## myo1b Unconventional myosin-Ib in Danio rerio

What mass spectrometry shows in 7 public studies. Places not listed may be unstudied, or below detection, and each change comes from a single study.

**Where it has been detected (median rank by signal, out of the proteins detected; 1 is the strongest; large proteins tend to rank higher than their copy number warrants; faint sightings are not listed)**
gastrointestinal tract [no. 350 of 1700 (1 study)]
larva [no. 1400 of 6000 (1 study)]
liver [no. 1700 of 5200 (1 study)]
embryo [no. 2600 of 7700 (1 study)]
PAC2 cells [no. 2700 of 6400 (1 study)]
larval trunk [no. 3400 of 5700 (1 study)]

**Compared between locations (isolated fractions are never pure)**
lens nucleus vs lens cortex — lens of adult wild-type AB zebrafish — 2.2× higher (n=3)